Drosophila melanogaster Protein brain tumor (brat)

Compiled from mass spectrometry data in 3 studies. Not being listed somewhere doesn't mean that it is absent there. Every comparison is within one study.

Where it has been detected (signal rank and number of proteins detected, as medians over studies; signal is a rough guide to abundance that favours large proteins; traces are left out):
  preblastoderm embryo extract [rank 1400 of 2500 (1 study)]
  prepupa [rank 2500 of 6900 (1 study)]

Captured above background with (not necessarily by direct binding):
  UV crosslinked vs non-crosslinked — oligo-dT polyA+ RNA pull-downs from Drosophila S2 cells — 4.2x (n=3)